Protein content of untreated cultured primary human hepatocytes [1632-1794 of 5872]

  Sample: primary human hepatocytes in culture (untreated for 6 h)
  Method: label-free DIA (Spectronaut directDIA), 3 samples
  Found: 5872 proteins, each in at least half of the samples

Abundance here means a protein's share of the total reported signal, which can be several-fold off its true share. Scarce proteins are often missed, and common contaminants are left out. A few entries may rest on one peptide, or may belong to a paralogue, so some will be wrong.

{"symbol": "WDR77", "accession": "Q9BQA1", "description": "Methylosome protein WDR77", "abundance (ppm)": 49}
{"symbol": "PRODH2", "accession": "Q9UF12", "description": "Hydroxyproline dehydrogenase", "abundance (ppm)": 49}
{"symbol": "CALM1/CALM2/CALM3", "accession": "P0DP23", "description": "Calmodulin-1", "abundance (ppm)": 49}
{"symbol": "SORBS1", "accession": "Q9BX66", "description": "Sorbin and SH3 domain-containing protein 1", "abundance (ppm)": 49}
{"symbol": "MTARC1", "accession": "Q5VT66", "description": "Mitochondrial amidoxime-reducing component 1", "abundance (ppm)": 49}
{"symbol": "KHDRBS1", "accession": "Q07666", "description": "KH domain-containing, RNA-binding, signal transduction-associated protein 1", "abundance (ppm)": 48}
{"symbol": "LPP", "accession": "Q93052", "description": "Lipoma-preferred partner", "abundance (ppm)": 48}
{"symbol": "TM7SF2", "accession": "O76062", "description": "Delta(14)-sterol reductase TM7SF2", "abundance (ppm)": 48}
{"symbol": "TOLLIP", "accession": "Q9H0E2", "description": "Toll-interacting protein", "abundance (ppm)": 48}
{"symbol": "SRRT", "accession": "Q9BXP5", "description": "Serrate RNA effector molecule homolog", "abundance (ppm)": 48}
{"symbol": "SAFB2", "accession": "Q14151", "description": "Scaffold attachment factor B2", "abundance (ppm)": 48}
{"symbol": "LRRK1", "accession": "Q38SD2", "description": "Leucine-rich repeat serine/threonine-protein kinase 1", "abundance (ppm)": 48}
{"symbol": "TRIM28", "accession": "Q13263", "description": "Transcription intermediary factor 1-beta", "abundance (ppm)": 48}
{"symbol": "GOLGA2", "accession": "Q08379", "description": "Golgin subfamily A member 2", "abundance (ppm)": 48}
{"symbol": "PTH1R/BLTP3A", "accession": "Q03431", "description": "Parathyroid hormone/parathyroid hormone-related peptide receptor", "abundance (ppm)": 48}
{"symbol": "GCAT", "accession": "O75600", "description": "2-amino-3-ketobutyrate coenzyme A ligase, mitochondrial", "abundance (ppm)": 48}
{"symbol": "ABCC6", "accession": "O95255", "description": "ATP-binding cassette sub-family C member 6", "abundance (ppm)": 48}
{"symbol": "TMA7", "accession": "Q9Y2S6", "description": "Translation machinery-associated protein 7", "abundance (ppm)": 48}
{"symbol": "ILK", "accession": "Q13418", "description": "Scaffold protein ILK", "abundance (ppm)": 48}
{"symbol": "SEPTIN11", "accession": "Q9NVA2", "description": "Septin-11", "abundance (ppm)": 48}
{"symbol": "ANXA7", "accession": "P20073", "description": "Annexin A7", "abundance (ppm)": 47}
{"symbol": "FGL1", "accession": "Q08830", "description": "Fibrinogen-like protein 1", "abundance (ppm)": 47}
{"symbol": "RCN1", "accession": "Q15293", "description": "Reticulocalbin-1", "abundance (ppm)": 47}
{"symbol": "CAPRIN1", "accession": "Q14444", "description": "Caprin-1", "abundance (ppm)": 47}
{"symbol": "THOP1", "accession": "P52888", "description": "Thimet oligopeptidase", "abundance (ppm)": 47}
{"symbol": "PTER", "accession": "Q96BW5", "description": "N-acetyltaurine hydrolase", "abundance (ppm)": 47}
{"symbol": "ATP5IF1", "accession": "Q9UII2", "description": "ATPase inhibitor, mitochondrial", "abundance (ppm)": 47}
{"symbol": "TJP2", "accession": "Q9UDY2", "description": "Tight junction protein 2", "abundance (ppm)": 47}
{"symbol": "UAP1", "accession": "Q16222", "description": "UDP-N-acetylhexosamine pyrophosphorylase", "abundance (ppm)": 47}
{"symbol": "CYP20A1", "accession": "Q6UW02", "description": "Cytochrome P450 20A1", "abundance (ppm)": 47}
{"symbol": "SDS", "accession": "P20132", "description": "L-serine dehydratase/L-threonine deaminase", "abundance (ppm)": 47}
{"symbol": "ACSL3", "accession": "O95573", "description": "Fatty acid CoA ligase Acsl3", "abundance (ppm)": 47}
{"symbol": "U2AF1", "accession": "Q01081", "description": "Splicing factor U2AF 35 kDa subunit", "abundance (ppm)": 47}
{"symbol": "PEX11G", "accession": "Q96HA9", "description": "Peroxisomal membrane protein 11C", "abundance (ppm)": 47}
{"symbol": "STRAP", "accession": "Q9Y3F4", "description": "Serine-threonine kinase receptor-associated protein", "abundance (ppm)": 47}
{"symbol": "TMEM11", "accession": "P17152", "description": "Transmembrane protein 11, mitochondrial", "abundance (ppm)": 47}
{"symbol": "MYH14", "accession": "Q7Z406", "description": "Myosin-14", "abundance (ppm)": 47}
{"symbol": "SULT1A2", "accession": "P50226", "description": "Sulfotransferase 1A2", "abundance (ppm)": 46}
{"symbol": "PDCD6", "accession": "O75340", "description": "Programmed cell death protein 6", "abundance (ppm)": 46}
{"symbol": "LETM1", "accession": "O95202", "description": "Mitochondrial proton/calcium exchanger protein", "abundance (ppm)": 46}
{"symbol": "MRPL46", "accession": "Q9H2W6", "description": "Large ribosomal subunit protein mL46", "abundance (ppm)": 46}
{"symbol": "SNRPA", "accession": "P09012", "description": "U1 small nuclear ribonucleoprotein A", "abundance (ppm)": 46}
{"symbol": "ALYREF", "accession": "Q86V81", "description": "THO complex subunit 4", "abundance (ppm)": 46}
{"symbol": "NDUFB8", "accession": "O95169", "description": "NADH dehydrogenase [ubiquinone] 1 beta subcomplex subunit 8, mitochondrial", "abundance (ppm)": 46}
{"symbol": "PDXDC1", "accession": "Q6P996", "description": "Pyridoxal-dependent decarboxylase domain-containing protein 1", "abundance (ppm)": 46}
{"symbol": "CSNK2A1", "accession": "P68400", "description": "Casein kinase II subunit alpha", "abundance (ppm)": 46}
{"symbol": "TES", "accession": "Q9UGI8", "description": "Testin", "abundance (ppm)": 46}
{"symbol": "SURF1", "accession": "Q15526", "description": "Surfeit locus protein 1", "abundance (ppm)": 46}
{"symbol": "ENO3", "accession": "P13929", "description": "Beta-enolase", "abundance (ppm)": 46}
{"symbol": "CDIPT", "accession": "O14735", "description": "CDP-diacylglycerol--inositol 3-phosphatidyltransferase", "abundance (ppm)": 46}
{"symbol": "ARHGEF12", "accession": "Q9NZN5", "description": "Rho guanine nucleotide exchange factor 12", "abundance (ppm)": 46}
{"symbol": "LBR", "accession": "Q14739", "description": "Delta(14)-sterol reductase LBR", "abundance (ppm)": 46}
{"symbol": "ABHD11", "accession": "Q8NFV4", "description": "sn-1-specific diacylglycerol lipase ABHD11", "abundance (ppm)": 46}
{"symbol": "NDUFA3", "accession": "O95167", "description": "NADH dehydrogenase [ubiquinone] 1 alpha subcomplex subunit 3", "abundance (ppm)": 46}
{"symbol": "SLC67A1", "accession": "Q96BI1", "description": "Solute carrier family 67 member A1", "abundance (ppm)": 46}
{"symbol": "SNX5", "accession": "Q9Y5X3", "description": "Sorting nexin-5", "abundance (ppm)": 46}
{"symbol": "TPR", "accession": "P12270", "description": "Nucleoprotein TPR", "abundance (ppm)": 46}
{"symbol": "PNKD", "accession": "Q8N490", "description": "Probable thioesterase PNKD", "abundance (ppm)": 46}
{"symbol": "LYPLA2", "accession": "O95372", "description": "Acyl-protein thioesterase 2", "abundance (ppm)": 46}
{"symbol": "SAFB", "accession": "Q15424", "description": "Scaffold attachment factor B1", "abundance (ppm)": 45}
{"symbol": "RPL37A", "accession": "P61513", "description": "Large ribosomal subunit protein eL43", "abundance (ppm)": 45}
{"symbol": "FUBP3", "accession": "Q96I24", "description": "Far upstream element-binding protein 3", "abundance (ppm)": 45}
{"symbol": "TIMM44", "accession": "O43615", "description": "Mitochondrial import inner membrane translocase subunit TIM44", "abundance (ppm)": 45}
{"symbol": "DNM2", "accession": "P50570", "description": "Dynamin-2", "abundance (ppm)": 45}
{"symbol": "TRMT11", "accession": "Q7Z4G4", "description": "tRNA (guanine(10)-N(2))-methyltransferase TRMT11", "abundance (ppm)": 45}
{"symbol": "CRK", "accession": "P46108", "description": "Adapter molecule crk", "abundance (ppm)": 45}
{"symbol": "PMPCA", "accession": "Q10713", "description": "Mitochondrial-processing peptidase subunit alpha", "abundance (ppm)": 45}
{"symbol": "PSMD9", "accession": "O00233", "description": "26S proteasome non-ATPase regulatory subunit 9", "abundance (ppm)": 45}
{"symbol": "ENSA", "accession": "O43768", "description": "Alpha-endosulfine", "abundance (ppm)": 45}
{"symbol": "RHOT2", "accession": "Q8IXI1", "description": "Mitochondrial Rho GTPase 2", "abundance (ppm)": 45}
{"symbol": "ABHD16A", "accession": "O95870", "description": "Phosphatidylserine lipase ABHD16A", "abundance (ppm)": 45}
{"symbol": "SULT1B1", "accession": "O43704", "description": "Sulfotransferase 1B1", "abundance (ppm)": 45}
{"symbol": "CTSL", "accession": "P07711", "description": "Procathepsin L", "abundance (ppm)": 45}
{"symbol": "TMEM120A", "accession": "Q9BXJ8", "description": "Transmembrane protein 120A", "abundance (ppm)": 45}
{"symbol": "CCDC47", "accession": "Q96A33", "description": "PAT complex subunit CCDC47", "abundance (ppm)": 45}
{"symbol": "SRM", "accession": "P19623", "description": "Spermidine synthase", "abundance (ppm)": 45}
{"symbol": "LCN2", "accession": "P80188", "description": "Neutrophil gelatinase-associated lipocalin", "abundance (ppm)": 45}
{"symbol": "MAP1LC3B2/MAP1LC3B", "accession": "A6NCE7", "description": "Microtubule-associated protein 1 light chain 3 beta 2", "abundance (ppm)": 45}
{"symbol": "PRMT1", "accession": "Q99873", "description": "Protein arginine N-methyltransferase 1", "abundance (ppm)": 45}
{"symbol": "EFHD2", "accession": "Q96C19", "description": "EF-hand domain-containing protein D2", "abundance (ppm)": 45}
{"symbol": "CAPNS1", "accession": "P04632", "description": "Calpain small subunit 1", "abundance (ppm)": 44}
{"symbol": "ATXN2L", "accession": "Q8WWM7", "description": "Ataxin-2-like protein", "abundance (ppm)": 44}
{"symbol": "SLC5A6", "accession": "Q9Y289", "description": "Sodium-dependent multivitamin transporter", "abundance (ppm)": 44}
{"symbol": "CLUH", "accession": "O75153", "description": "Clustered mitochondria protein homolog", "abundance (ppm)": 44}
{"symbol": "TNPO1", "accession": "Q92973", "description": "Transportin-1", "abundance (ppm)": 44}
{"symbol": "NAP1L1", "accession": "P55209", "description": "Nucleosome assembly protein 1-like 1", "abundance (ppm)": 44}
{"symbol": "PREB", "accession": "Q9HCU5", "description": "Guanine nucleotide-exchange factor SEC12", "abundance (ppm)": 44}
{"symbol": "TMBIM6", "accession": "P55061", "description": "Bax inhibitor 1", "abundance (ppm)": 44}
{"symbol": "CMC1", "accession": "Q7Z7K0", "description": "COX assembly mitochondrial protein homolog", "abundance (ppm)": 44}
{"symbol": "DYNLL1", "accession": "P63167", "description": "Dynein light chain 1, cytoplasmic", "abundance (ppm)": 44}
{"symbol": "ABCB11", "accession": "O95342", "description": "Bile salt export pump", "abundance (ppm)": 44}
{"symbol": "YWHAQ", "accession": "P27348", "description": "14-3-3 protein theta", "abundance (ppm)": 44}
{"symbol": "GNAS", "accession": "P63092", "description": "Guanine nucleotide-binding protein G(s) subunit alpha isoforms short", "abundance (ppm)": 44}
{"symbol": "ACSF3", "accession": "Q4G176", "description": "Malonate--CoA ligase ACSF3, mitochondrial", "abundance (ppm)": 44}
{"symbol": "ATP6V0D1", "accession": "P61421", "description": "V-type proton ATPase subunit d 1", "abundance (ppm)": 44}
{"symbol": "PRMT5", "accession": "O14744", "description": "Protein arginine N-methyltransferase 5", "abundance (ppm)": 44}
{"symbol": "CTSF", "accession": "Q9UBX1", "description": "Cathepsin F", "abundance (ppm)": 44}
{"symbol": "UBA2", "accession": "Q9UBT2", "description": "SUMO-activating enzyme subunit 2", "abundance (ppm)": 44}
{"symbol": "LBP", "accession": "P18428", "description": "Lipopolysaccharide-binding protein", "abundance (ppm)": 44}
{"symbol": "CIAO2A", "accession": "Q9H5X1", "description": "Cytosolic iron-sulfur assembly component 2A", "abundance (ppm)": 44}
{"symbol": "BCS1L", "accession": "Q9Y276", "description": "Mitochondrial chaperone BCS1", "abundance (ppm)": 44}
{"symbol": "CHCHD10", "accession": "Q8WYQ3", "description": "Coiled-coil-helix-coiled-coil-helix domain-containing protein 10, mitochondrial", "abundance (ppm)": 44}
{"symbol": "MX1", "accession": "P20591", "description": "Interferon-induced GTP-binding protein Mx1", "abundance (ppm)": 44}
{"symbol": "DDX6", "accession": "P26196", "description": "Probable ATP-dependent RNA helicase DDX6", "abundance (ppm)": 43}
{"symbol": "PHYKPL", "accession": "Q8IUZ5", "description": "5-phosphohydroxy-L-lysine phospho-lyase", "abundance (ppm)": 43}
{"symbol": "SLC25A42", "accession": "Q86VD7", "description": "Mitochondrial coenzyme A transporter SLC25A42", "abundance (ppm)": 43}
{"symbol": "TM9SF4", "accession": "Q92544", "description": "Transmembrane 9 superfamily member 4", "abundance (ppm)": 43}
{"symbol": "CD151", "accession": "P48509", "description": "CD151 antigen", "abundance (ppm)": 43}
{"symbol": "ATP6V1G1", "accession": "O75348", "description": "V-type proton ATPase subunit G 1", "abundance (ppm)": 43}
{"symbol": "RO60", "accession": "P10155", "description": "RNA-binding protein RO60", "abundance (ppm)": 43}
{"symbol": "MICOS13", "accession": "Q5XKP0", "description": "MICOS complex subunit MIC13", "abundance (ppm)": 43}
{"symbol": "TMPRSS9", "accession": "Q7Z410", "description": "Transmembrane protease serine 9", "abundance (ppm)": 43}
{"symbol": "NUDT21", "accession": "O43809", "description": "Cleavage and polyadenylation specificity factor subunit 5", "abundance (ppm)": 43}
{"symbol": "ESRP2", "accession": "Q9H6T0", "description": "Epithelial splicing regulatory protein 2", "abundance (ppm)": 43}
{"symbol": "THRAP3", "accession": "Q9Y2W1", "description": "Thyroid hormone receptor-associated protein 3", "abundance (ppm)": 43}
{"symbol": "MYLK", "accession": "Q15746", "description": "Myosin light chain kinase, smooth muscle", "abundance (ppm)": 43}
{"symbol": "BCO2", "accession": "Q9BYV7", "description": "Carotenoid-cleaving dioxygenase, mitochondrial", "abundance (ppm)": 43}
{"symbol": "AGPS", "accession": "O00116", "description": "Alkyldihydroxyacetonephosphate synthase, peroxisomal", "abundance (ppm)": 43}
{"symbol": "CNPY3", "accession": "Q9BT09", "description": "Protein canopy homolog 3", "abundance (ppm)": 43}
{"symbol": "ARL1", "accession": "P40616", "description": "ADP-ribosylation factor-like protein 1", "abundance (ppm)": 43}
{"symbol": "PRRC1", "accession": "Q96M27", "description": "Protein PRRC1", "abundance (ppm)": 42}
{"symbol": "CST3", "accession": "P01034", "description": "Cystatin-C", "abundance (ppm)": 42}
{"symbol": "TWF2", "accession": "Q6IBS0", "description": "Twinfilin-2", "abundance (ppm)": 42}
{"symbol": "ETFRF1", "accession": "Q6IPR1", "description": "Electron transfer flavoprotein regulatory factor 1", "abundance (ppm)": 42}
{"symbol": "SLC3A2", "accession": "P08195", "description": "Amino acid transporter heavy chain SLC3A2", "abundance (ppm)": 42}
{"symbol": "UBE2M", "accession": "P61081", "description": "NEDD8-conjugating enzyme Ubc12", "abundance (ppm)": 42}
{"symbol": "IDE", "accession": "P14735", "description": "Insulin-degrading enzyme", "abundance (ppm)": 42}
{"symbol": "SEC14L4", "accession": "Q9UDX3", "description": "SEC14-like protein 4", "abundance (ppm)": 42}
{"symbol": "D2HGDH", "accession": "Q8N465", "description": "D-2-hydroxyglutarate dehydrogenase, mitochondrial", "abundance (ppm)": 42}
{"symbol": "C9", "accession": "P02748", "description": "Complement component C9", "abundance (ppm)": 42}
{"symbol": "CCDC124", "accession": "Q96CT7", "description": "Coiled-coil domain-containing protein 124", "abundance (ppm)": 42}
{"symbol": "ACACA", "accession": "Q13085", "description": "Acetyl-CoA carboxylase 1", "abundance (ppm)": 42}
{"symbol": "CARS2", "accession": "Q9HA77", "description": "Probable cysteine--tRNA ligase, mitochondrial", "abundance (ppm)": 42}
{"symbol": "GLUL", "accession": "P15104", "description": "Glutamine synthetase", "abundance (ppm)": 42}
{"symbol": "MAGOHB", "accession": "Q96A72", "description": "Protein mago nashi homolog 2", "abundance (ppm)": 42}
{"symbol": "HABP2", "accession": "Q14520", "description": "Factor VII-activating protease", "abundance (ppm)": 42}
{"symbol": "PDLIM2", "accession": "Q96JY6", "description": "PDZ and LIM domain protein 2", "abundance (ppm)": 42}
{"symbol": "SF3A3", "accession": "Q12874", "description": "Splicing factor 3A subunit 3", "abundance (ppm)": 42}
{"symbol": "UMPS", "accession": "P11172", "description": "Uridine 5'-monophosphate synthase", "abundance (ppm)": 42}
{"symbol": "TM9SF2", "accession": "Q99805", "description": "Transmembrane 9 superfamily member 2", "abundance (ppm)": 42}
{"symbol": "LRP1", "accession": "Q07954", "description": "Prolow-density lipoprotein receptor-related protein 1", "abundance (ppm)": 42}
{"symbol": "EIF1AX", "accession": "P47813", "description": "Eukaryotic translation initiation factor 1A, X-chromosomal", "abundance (ppm)": 42}
{"symbol": "HNRNPA0", "accession": "Q13151", "description": "Heterogeneous nuclear ribonucleoprotein A0", "abundance (ppm)": 42}
{"symbol": "DAZAP1", "accession": "Q96EP5", "description": "DAZ-associated protein 1", "abundance (ppm)": 42}
{"symbol": "TMEM126A", "accession": "Q9H061", "description": "Transmembrane protein 126A", "abundance (ppm)": 42}
{"symbol": "PPP2R2A", "accession": "P63151", "description": "Serine/threonine-protein phosphatase 2A 55 kDa regulatory subunit B alpha isoform", "abundance (ppm)": 42}
{"symbol": "PRKAR1B", "accession": "P31321", "description": "cAMP-dependent protein kinase type I-beta regulatory subunit", "abundance (ppm)": 42}
{"symbol": "MAIP1", "accession": "Q8WWC4", "description": "m-AAA protease-interacting protein 1, mitochondrial", "abundance (ppm)": 42}
{"symbol": "COMTD1", "accession": "Q86VU5", "description": "Catechol O-methyltransferase domain-containing protein 1", "abundance (ppm)": 42}
{"symbol": "UFC1", "accession": "Q9Y3C8", "description": "Ubiquitin-fold modifier-conjugating enzyme 1", "abundance (ppm)": 42}
{"symbol": "DPM3", "accession": "Q9P2X0", "description": "Dolichol-phosphate mannosyltransferase subunit 3", "abundance (ppm)": 42}
{"symbol": "PDE12", "accession": "Q6L8Q7", "description": "2',5'-phosphodiesterase 12", "abundance (ppm)": 41}
{"symbol": "SEL1L", "accession": "Q9UBV2", "description": "Protein sel-1 homolog 1", "abundance (ppm)": 41}
{"symbol": "PQBP1", "accession": "O60828", "description": "Polyglutamine-binding protein 1", "abundance (ppm)": 41}
{"symbol": "KGD4", "accession": "P82909", "description": "Alpha-ketoglutarate dehydrogenase component 4", "abundance (ppm)": 41}
{"symbol": "SIRT3", "accession": "Q9NTG7", "description": "NAD-dependent protein deacetylase sirtuin-3, mitochondrial", "abundance (ppm)": 41}
{"symbol": "TMEM135", "accession": "Q86UB9", "description": "Transmembrane protein 135", "abundance (ppm)": 41}
{"symbol": "SERPINE1", "accession": "P05121", "description": "Plasminogen activator inhibitor 1", "abundance (ppm)": 41}
{"symbol": "TBC1D15", "accession": "Q8TC07", "description": "TBC1 domain family member 15", "abundance (ppm)": 41}
{"symbol": "CYFIP1", "accession": "Q7L576", "description": "Cytoplasmic FMR1-interacting protein 1", "abundance (ppm)": 41}
{"symbol": "SF1", "accession": "Q15637", "description": "Splicing factor 1", "abundance (ppm)": 41}
{"symbol": "CHMP2A", "accession": "O43633", "description": "Charged multivesicular body protein 2a", "abundance (ppm)": 41}
{"symbol": "SCRN2", "accession": "Q96FV2", "description": "Secernin-2", "abundance (ppm)": 41}